== Yip1 domain-containing protein (CELE_Y25C1A.7) in Caenorhabditis elegans [H2KY99] ==

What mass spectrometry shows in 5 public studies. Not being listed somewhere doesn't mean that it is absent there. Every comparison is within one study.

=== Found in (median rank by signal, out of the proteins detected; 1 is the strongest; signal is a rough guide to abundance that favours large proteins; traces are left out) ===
* whole body: #2900 of 5100 (2 studies, 2600 to 3200)
* whole animal: #3100 of 5500 (2 studies, 2900 to 3200)

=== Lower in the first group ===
* daf-2(e1370) vs wild type, both at day 15 of adulthood — whole adult C. elegans worms — 2.1x (n=4)